# ccr4, CCR4-Not complex 3'-5'-exoribonuclease subunit Ccr4 in Schizosaccharomyces pombe

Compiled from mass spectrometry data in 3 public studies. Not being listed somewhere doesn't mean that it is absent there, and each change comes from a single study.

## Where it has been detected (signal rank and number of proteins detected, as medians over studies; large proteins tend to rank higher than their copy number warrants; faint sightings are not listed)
- cultured cells	rank 1200 of 2400 (3 studies, 1000 to 1200)

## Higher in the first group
- fission yeast p41-nmt1:slp1 cells grown in EMM; thiamine (3 h, slp1 repression) vs no thiamine (3 h): 1.8x (n=4)
- fission yeast p41-nmt1:slp1 cells grown in EMM; thiamine (4 h, slp1 repression) vs 0 h: 2x (n=4)
- fission yeast p41-nmt1:slp1 cells grown in EMM; thiamine (5 h, slp1 repression) vs 0 h: 2x (n=4)
- fission yeast p41-nmt1:slp1 cells grown in EMM; thiamine (6 h, slp1 repression) vs 0 h: 2.2x (n=4)